Polar metabolites in human B-cell acute lymphoblastic leukemia cell lines (HILIC LC-MS)

B-cell acute lymphoblastic leukemia lines were cultured untreated in suspension, pelleted, washed in cold saline and extracted with 80% methanol. A targeted panel of polar metabolites was then quantified by HILIC separation and triple-quadrupole mass spectrometry in positive ion mode. Each replicate is a separate cell line, grown in IMDM or RPMI with fetal serum.

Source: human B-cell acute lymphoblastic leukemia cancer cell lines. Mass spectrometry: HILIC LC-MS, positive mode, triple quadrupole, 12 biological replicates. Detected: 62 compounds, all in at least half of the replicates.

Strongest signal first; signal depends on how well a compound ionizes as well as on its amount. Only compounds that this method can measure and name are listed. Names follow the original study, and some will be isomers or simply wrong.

name,seen_in
Proline,12/12
Choline,12/12
Glutamic acid,12/12
Betaine,12/12
Glutamine,12/12
Isoleucine,12/12
Creatine,12/12
Leucine,12/12
Arginine,12/12
Putrescine,12/12
Phenylalanine,12/12
CAR 2:0,12/12
Histidine,12/12
Taurine,12/12
Valine,12/12
Gamma-butyrobetaine,12/12
Butyrylcarnitine or Isobutyrylcarnitine,11/12
CAR 3:0,11/12
Carnitine,12/12
Lysine,12/12
Hydroxyproline,12/12
Ornithine,12/12
Thiamine,12/12
Asparagine,12/12
Glycerophosphocholine,12/12
Serine,12/12
Creatinine,12/12
Aspartic acid,12/12
Threonine,12/12
Pyroglutamic acid,12/12
Tryptophan,12/12
Valerylcarnitine or Isovalerylcarnitine or 2-Methylbutyroylcarnitine,11/12
Alanine,12/12
Nicotinamide,12/12
Methionine,12/12
Symmetric dimethylarginine or Asymmetric dimethylarginine,12/12
GABA,12/12
Tyrosine,12/12
Dimethylglycine,12/12
Allantoin,12/12
beta-Alanine,11/12
Citrulline,12/12
Methionine sulfoxide,11/12
Glycine,12/12
Carnosine,11/12
CAR 16:0,11/12
CAR 6:0,11/12
CAR 3:0;DC,11/12
Xanthosine,11/12
CAR 18:1,11/12
NMMA,11/12
Heptanoylcarnitine,11/12
Serotonin,10/12
CAR 14:0,6/12
S-Adenosylhomocysteine,11/12
CAR 18:0,11/12
Acetylglycine,8/12
Hexose,8/12
Kynurenic acid,11/12
Sarcosine,8/12
CAR 20:4,11/12
5-Hydroxyindoleacetic acid,8/12

Proline and choline lead, followed by glutamate, betaine and glutamine, and putrescine is relatively prominent, in line with the high polyamine demand of proliferating lymphoid cells. Because ionization efficiency differs between compounds, the order reflects detector response as well as abundance.